BCLAF1 BCL2 associated transcription factor 1 in Bos taurus

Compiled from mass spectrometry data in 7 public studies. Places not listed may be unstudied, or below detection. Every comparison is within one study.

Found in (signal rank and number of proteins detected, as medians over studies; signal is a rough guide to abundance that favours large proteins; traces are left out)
- myoblasts; rank 780 of 4800 (1 study)
- anterior pituitary; rank 780 of 3800 (1 study)
- testis; rank 870 of 4400 (1 study)
- granulosa cells; rank 1100 of 4100 (1 study)
- endometrial epithelial cells; rank 920 of 1700 (1 study)
- peripheral blood lymphocytes; rank 1200 of 1900 (1 study)
- blastocyst; rank 1400 of 2300 (1 study)